## Sciatic nerve lipids in diabetic db/db versus lean db/m mice (negative-ion LC-MS)

db/db mice carry a leptin receptor mutation that causes obesity and type 2 diabetes, and they develop peripheral neuropathy that models diabetic nerve damage. Lean heterozygous db/m mice serve as controls. Sciatic nerve lipids were measured by reversed-phase LC-MS in negative ion mode.

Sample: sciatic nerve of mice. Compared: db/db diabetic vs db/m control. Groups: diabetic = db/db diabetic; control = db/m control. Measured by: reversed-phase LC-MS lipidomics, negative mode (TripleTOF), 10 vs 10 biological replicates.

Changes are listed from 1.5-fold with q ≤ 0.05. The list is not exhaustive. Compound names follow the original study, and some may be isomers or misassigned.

Of 360 compounds tested, 14 were higher and 15 lower in “diabetic” than in “control”.

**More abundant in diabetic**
• PC 37:3 — 3.1-fold, 9/10 agree
• PS 40:8 — 2.6-fold, 10/10 agree
• PC 38:7 — 1.9-fold, 10/10 agree
• PS 46:6 — 1.8-fold, 9/10 agree
• FA 18:2 — 1.7-fold, 9/10 agree
• PE 40:9 — 1.7-fold, 10/10 agree
• PI 36:1 — 1.6-fold, 10/10 agree
• PC 46:6 — 1.6-fold, 10/10 agree
• PS 40:7 — 1.6-fold, 10/10 agree
• PS 40:6 — 1.6-fold, 10/10 agree
• PS 38:6 — 1.6-fold, 10/10 agree
• PE P-36:5 — 1.6-fold, 10/10 agree
• FA 20:2 — 1.5-fold, 8/10 agree
• PC 42:6 — 1.5-fold, 9/10 agree

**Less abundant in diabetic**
• LPE 20:1 — 2.3-fold, 10/10 agree
• LPE 22:4 — 2.1-fold, 10/10 agree
• LPE 14:0 — 2-fold, 8/10 agree
• PG 36:3 — 1.9-fold, 10/10 agree
• LPE 24:4 — 1.9-fold, 10/10 agree
• LPE 22:1 — 1.9-fold, 10/10 agree
• LPE 17:1 — 1.9-fold, 10/10 agree
• LPE 18:1 — 1.8-fold, 10/10 agree
• LPE 20:2 — 1.7-fold, 10/10 agree
• PC 46:2 — 1.6-fold, 10/10 agree
• PE P-30:0 — 1.6-fold, 9/10 agree
• PE P-40:1 — 1.6-fold, 10/10 agree
• LPE 16:1 — 1.6-fold, 10/10 agree
• PC 46:1 — 1.5-fold, 9/10 agree
• PI 38:3 — 1.5-fold, 10/10 agree

A coherent group of lysophosphatidylethanolamines, from LPE 14:0 to LPE 24:4, is lower in diabetic nerve. Several polyunsaturated species rise, including PS 38:6, PS 40:6, PS 40:7, PS 40:8 and PC 38:7. Nerves from obese mice may carry more surrounding epineurial fat, which could contribute to some differences such as the rise in free linoleic acid.